**Drosophila melanogaster Urod Uroporphyrinogen decarboxylase**

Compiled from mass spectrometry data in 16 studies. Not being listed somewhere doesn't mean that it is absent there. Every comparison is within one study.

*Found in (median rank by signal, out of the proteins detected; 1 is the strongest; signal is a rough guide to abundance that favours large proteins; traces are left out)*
* preblastoderm embryo extract  #400 of 2500 (1 study)
* S2R+ cells  #590 of 4200 (1 study)
* head  #670 of 4600 (4 studies, 440 to 1200)
* prepupa  #920 of 6900 (1 study)
* testis  #860 of 5700 (1 study)
* whole body  #1100 of 4900 (2 studies, 1100 to 1200)
* S2 cells (Drosophila melanogaster with Cricket paralysis virus)  #640 of 1400 (1 study)
* embryo  #710 of 1600 (1 study)
* S2 cells  #670 of 1400 (1 study)
* midgut  #1100 of 2400 (1 study)
* larva  #1900 of 5100 (2 studies, 1600 to 2100)
* flight muscle  #1400 of 2200 (1 study)

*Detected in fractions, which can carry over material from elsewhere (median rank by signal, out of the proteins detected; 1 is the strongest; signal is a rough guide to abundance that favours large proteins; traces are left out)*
* L2-4 cells, cytoplasm  #520 of 3300 (1 study)
* L2-4 cells, membranes  #670 of 3900 (1 study)
* L2-4 cells, soluble nuclear extract  #940 of 3800 (1 study)

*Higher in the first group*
* P. entomophila infection (6 h) vs uninfected — dissected guts of adult male Drosophila melanogaster — 1.9-fold (n=5)
* P. entomophila infection (16 h) vs uninfected — dissected guts of adult male Drosophila melanogaster — 2.7-fold (n=5)
* P. entomophila infection (16 h) vs uninfected — dissected guts of adult female Drosophila melanogaster — 1.7-fold (n=5)